Chn1, N-chimaerin, Mus musculus

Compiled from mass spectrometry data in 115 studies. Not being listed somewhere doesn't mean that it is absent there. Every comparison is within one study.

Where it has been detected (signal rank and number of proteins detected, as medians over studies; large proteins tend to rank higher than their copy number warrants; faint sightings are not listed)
- primary myoblasts  #550 of 6000 (1 study)
- primary neurons  #1400 of 9200 (1 study)
- embryo head  #1700 of 7400 (1 study)
- lens fiber cells  #1000 of 2300 (1 study)
- nucleus accumbens  #1700 of 5400 (1 study)
- mini-oocytes  #2000 of 6000 (1 study)
- round spermatids  #2100 of 6100 (2 studies, 1900 to 2300)
- corpus callosum  #2000 of 5100 (2 studies, 1900 to 2100)
- dentate gyrus  #2000 of 4700 (1 study)
- thalamus  #2800 of 8800 (1 study)
- muscle stem cells  #2400 of 6900 (1 study)
- spermatocytes  #2500 of 7000 (1 study)
- cerebral cortex  #2400 of 6700 (8 studies, middle half 2200 to 3400)
- spermatogonia  #2600 of 7300 (1 study)
- embryonic cerebral cortex  #2500 of 6200 (2 studies, 2100 to 3000)
- testis  #2500 of 5500 (8 studies, middle half 2400 to 3100)
- cortex  #2800 of 6700 (1 study)
- cortical neurons (Mus musculus with West Nile virus)  #2400 of 4800 (1 study)
- frontal cortex  #2600 of 5400 (2 studies, 1400 to 3800)
- full-grown oocytes  #2400 of 4200 (1 study)
- C2C12 myotubes  #2300 of 3600 (1 study)
- prefrontal cortex  #2900 of 5600 (4 studies, 1700 to 3400)
- hypothalamus  #3200 of 6700 (4 studies, 2600 to 3900)
- midbrain  #2800 of 5100 (1 study)
- brain  #3200 of 6600 (21 studies, middle half 2400 to 3400)
- striatum  #3100 of 6100 (6 studies, 1900 to 3600)
- hippocampal CA pyramidal cell layer  #2500 of 3800 (1 study)
- neocortex  #2900 of 5100 (1 study)
- retina  #3600 of 7300 (3 studies, 3100 to 5100)
- cortical cultures (Mus musculus with Human alphaherpesvirus 1)  #2700 of 4100 (1 study)
- hippocampus  #3200 of 5500 (21 studies, middle half 2500 to 3400)
- cortical neurons  #3600 of 6000 (5 studies, 2100 to 3900)
- somites  #4100 of 7500 (1 study)
- anterior presomitic mesoderm  #4200 of 7500 (1 study)
- posterior presomitic mesoderm  #4200 of 7400 (1 study)
- liver  #5200 of 11000 (1 study)
- sciatic nerve  #4300 of 6800 (2 studies, 4000 to 4700)
- gonadal white adipocytes  #4600 of 7600 (1 study)
- dorsal root ganglion  #4900 of 8800 (2 studies, 4700 to 5100)
- embryonic stem cells  #4500 of 7200 (2 studies, 4500 to 4600)
- kidney  #5600 of 11000 (1 study)
- pancreatic islets  #5000 of 8500 (2 studies, 4300 to 5700)
- neuroblastoma tumor  #5000 of 8200 (2 studies, 3600 to 6400)
- embryonic fibroblasts  #5400 of 8800 (1 study)
- hippocampal neurons  #4900 of 7300 (2 studies, 4400 to 5500)
- microglia  #5400 of 8500 (2 studies, 4100 to 6600)
- MIN6 cells  #5700 of 8300 (1 study)

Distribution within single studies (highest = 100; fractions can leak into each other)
- brain 100, liver 40, kidney 33
- septum 100, striatum 97, hippocampus 96, frontal cortex 87, down to cerebellum 39

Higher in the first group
- oocyte-like cells (mini-oocytes) induced in culture from mouse embryonic stem cells vs fully grown oocytes collected from ovaries of mice; 4F mini-oocytes (day 21) vs in vivo fully grown oocytes: 2× (n=3)
- sorted male germ cells from mouse testis; round spermatids vs late diplotene spermatocytes: 2.5× (n=3)
- spleen of C57BL/6J mice; 4 weeks vs 1 week of age: 2× (n=10)

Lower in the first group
- oocytes isolated from mouse ovaries; postnatal day 15 vs day 10: 1.6× (n=6)
- testes of adult mice; Mov10l1 conditional knockout vs littermate control: 1.7× (n=5)
- testis of six-week-old male C57 mice; NHWD870 (4 mg/kg, 3 weeks) vs untreated: 1.8× (n=3)

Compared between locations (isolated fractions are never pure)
- Mus musculus; cerebellum vs frontal cortex: 2.2× lower (n=8)
- Mus musculus; kidney vs brain: 3.1× lower (n=2)
- Mus musculus; liver vs brain: 2.5× lower (n=2)

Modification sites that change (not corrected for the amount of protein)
- T192 phosphorylation (Q91V57): cortex of 4-6 week-old mice; TrkC D240A;D242A knock-in vs wild type: 1.8× higher (n=4)
- T192 phosphorylation (Q91V57): hippocampus of 4-week-old mice; TrkC D240A;D242A knock-in vs wild type: 1.4× higher (n=4)